# Drosophila melanogaster Arl1, ADP-ribosylation factor-like protein 1 [P25160]

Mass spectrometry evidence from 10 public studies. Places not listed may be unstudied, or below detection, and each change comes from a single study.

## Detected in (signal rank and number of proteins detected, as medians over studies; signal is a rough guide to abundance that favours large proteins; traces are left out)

midgut: no. 690 of 1900 (2 studies, 690 to 700)
male accessory gland: no. 700 of 1600 (1 study)
prepupa: no. 1700 of 6900 (1 study)
whole body: no. 1600 of 5100 (2 studies, 1200 to 2000)
testis: no. 2100 of 5700 (1 study)
head: no. 2600 of 5300 (3 studies, 1300 to 3400)

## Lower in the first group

P. entomophila infection (16 h) vs uninfected — dissected guts of adult female Drosophila melanogaster — 1.9× (n=5)